Title: naprt (Nicotinate phosphoribosyltransferase) in Danio rerio [Q6P3H4]

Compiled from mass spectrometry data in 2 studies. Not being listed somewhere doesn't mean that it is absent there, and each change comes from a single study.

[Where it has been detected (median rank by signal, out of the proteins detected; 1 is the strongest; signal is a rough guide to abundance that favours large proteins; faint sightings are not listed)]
* PAC2 cells  rank 2400 of 6400 (1 study)
* larval trunk  rank 4200 of 6800 (1 study)

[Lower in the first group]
* zebrafish PAC2 embryonic cell line cultured cells; day 14 (stationary phase) vs day 8 (exponential phase): 2.5x (n=4)
* zebrafish PAC2 embryonic cell line cultured cells; day 28 (late stationary phase) vs day 4 (early exponential phase): 2.3x (n=3)
* zebrafish PAC2 embryonic cell line cultured cells; day 18 (early stationary phase) vs day 7 (mid-exponential phase): 2x (n=3)